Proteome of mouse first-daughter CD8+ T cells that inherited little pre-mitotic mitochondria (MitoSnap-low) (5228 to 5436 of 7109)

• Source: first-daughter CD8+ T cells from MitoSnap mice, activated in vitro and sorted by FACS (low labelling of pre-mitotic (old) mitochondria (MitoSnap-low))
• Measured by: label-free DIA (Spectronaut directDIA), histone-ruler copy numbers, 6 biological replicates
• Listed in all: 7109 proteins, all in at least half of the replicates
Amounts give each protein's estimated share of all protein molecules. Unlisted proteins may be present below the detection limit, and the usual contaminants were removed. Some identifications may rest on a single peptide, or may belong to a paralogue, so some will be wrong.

Rank,Gene name,Amount (ppm)
5228,Retreg2,2.3
5229,Rptor,2.3
5230,Espl1,2.3
5231,Atrip,2.3
5232,Ei24,2.3
5233,Tesc,2.3
5234,Ptpra,2.3
5235,Sypl1,2.3
5236,Ctdnep1,2.3
5237,Svil,2.3
5238,Adarb1,2.3
5239,Sntb1,2.3
5240,Nhlrc3,2.3
5241,Ctnna1,2.3
5242,Osbpl3,2.3
5243,Rttn,2.3
5244,Nepro,2.3
5245,Rrad,2.3
5246,Lrrc20,2.2
5247,Casc3,2.2
5248,Fas,2.2
5249,Sun1,2.2
5250,Prom2,2.2
5251,Chchd7,2.2
5252,Msantd2,2.2
5253,Lrrc8d,2.2
5254,Fads2,2.2
5255,Foxred1,2.2
5256,Tmf1,2.2
5257,Zfp62,2.2
5258,Mospd2,2.2
5259,Pomk,2.2
5260,Fra10ac1,2.2
5261,Dpp7,2.2
5262,Mef2a,2.2
5263,Leng1,2.2
5264,Bnip2,2.2
5265,Arnt,2.2
5266,Ssr2,2.2
5267,Med13,2.2
5268,Pacc1,2.2
5269,Rps6kb2,2.2
5270,Pou2f2,2.2
5271,Tmem123,2.2
5272,Atxn1,2.2
5273,Mtmr12,2.2
5274,Dnajb5,2.2
5275,Smim20,2.2
5276,Setx,2.2
5277,Nudt1,2.2
5278,Cebpb,2.2
5279,Gdpgp1,2.2
5280,Smg6,2.1
5281,Pan3,2.1
5282,Ehhadh,2.1
5283,Dhrsx,2.1
5284,Kansl1,2.1
5285,Trim27,2.1
5286,Tax1bp3,2.1
5287,Paat,2.1
5288,Epn1,2.1
5289,Gcfc2,2.1
5290,Gramd2b,2.1
5291,Ano10,2.1
5292,Tspan13,2.1
5293,Poc1a,2.1
5294,Tent2,2.1
5295,Ep400,2.1
5296,Bhmt,2.1
5297,Tusc3,2.1
5298,Kctd5,2.1
5299,Chmp1b2,2.1
5300,Lbh,2.1
5301,Cyb5r4,2.1
5302,Minpp1,2.1
5303,Nfkbid,2.1
5304,Ptcd1,2.1
5305,Gpbp1,2.1
5306,Slc19a1,2.1
5307,Zmiz1,2.1
5308,Spice1,2.1
5309,Usp11,2.1
5310,Prkci,2.1
5311,Slc25a51,2.1
5312,Plch1,2.1
5313,Ifi211,2.1
5314,Gigyf1,2.1
5315,Gcc2,2.1
5316,Zdhhc21,2.1
5317,Cox7b,2.1
5318,Trappc9,2.1
5319,Bsdc1,2.1
5320,Ammecr1l,2.1
5321,Znf24,2.1
5322,Them4,2.1
5323,Stard3nl,2.1
5324,Anks1a,2.1
5325,Dyrk1a,2.1
5326,Nsmaf,2.1
5327,Tspyl1,2
5328,Gabarap,2
5329,Prorp,2
5330,Ano6,2
5331,Faap100,2
5332,Bcl3,2
5333,Kansl3,2
5334,Pcolce,2
5335,Tbrg1,2
5336,Cenpm,2
5337,Avl9,2
5338,Pias2,2
5339,Ormdl3,2
5340,Paxip1,2
5341,Tpk1,2
5342,Nmnat3,2
5343,Rai1,2
5344,Sema7a,2
5345,Scaf1,2
5346,Neil1,2
5347,Triobp,2
5348,Ldlrap1,2
5349,Entpd5,2
5350,Mcrs1,2
5351,Ccnb2,2
5352,Rad54l2,2
5353,Cenpe,2
5354,Gon7,2
5355,Cenpk,2
5356,Slc66a3,2
5357,Zmynd11,2
5358,Lilrb4a,2
5359,Dusp11,2
5360,Gsta3,2
5361,Dym,2
5362,Gpatch1,2
5363,Zbtb1,2
5364,Sppl2a,2
5365,Micu1,2
5366,Wdr91,2
5367,Abcd1,2
5368,Cnot6,2
5369,Siva1,2
5370,Mt-Cyb,2
5371,Lrrc8a,2
5372,Phactr4,2
5373,Dcaf11,2
5374,Mtmr14,2
5375,Hid1,1.9
5376,Ppp3ca,1.9
5377,Cdkn2d,1.9
5378,Pot1,1.9
5379,Ipo13,1.9
5380,Agpat2,1.9
5381,Prxl2b,1.9
5382,Rin3,1.9
5383,Fam118a,1.9
5384,Rwdd2b,1.9
5385,Ubash3b,1.9
5386,Eef1akmt2,1.9
5387,Cep63,1.9
5388,Dpagt1,1.9
5389,Slc29a3,1.9
5390,L3mbtl2,1.9
5391,Zcchc4,1.9
5392,Setdb1,1.9
5393,Mtrf1l,1.9
5394,Slc25a15,1.9
5395,Wdr11,1.9
5396,Als2cl,1.9
5397,Taf1a,1.9
5398,Borcs6,1.9
5399,Cdan1,1.9
5400,Arid1b,1.9
5401,Uqcc4,1.9
5402,Abr,1.9
5403,Irgq,1.9
5404,Nsun6,1.9
5405,Gtf2a2,1.9
5406,Atp2c1,1.9
5407,Dxo,1.9
5408,Pet117,1.9
5409,Alg9,1.9
5410,Zmym4,1.9
5411,C1galt1c1,1.9
5412,Kdm6a,1.9
5413,Mthfsd,1.9
5414,Kdm1b,1.9
5415,Hdac4,1.9
5416,Q9CYI0,1.9
5417,Znf668,1.9
5418,Pkp1,1.9
5419,Hif1an,1.9
5420,Ncor2,1.9
5421,Taf1,1.9
5422,Supt20h,1.9
5423,Nfil3,1.9
5424,Mfsd5,1.9
5425,Shprh,1.9
5426,Pphln1,1.9
5427,Bbc3,1.9
5428,Traf5,1.9
5429,Ssbp2,1.9
5430,Ly6c2,1.8
5431,Kdm4b,1.8
5432,Tpst2,1.8
5433,Yif1a,1.8
5434,Gga3,1.8
5435,Atp9b,1.8
5436,Serhl,1.8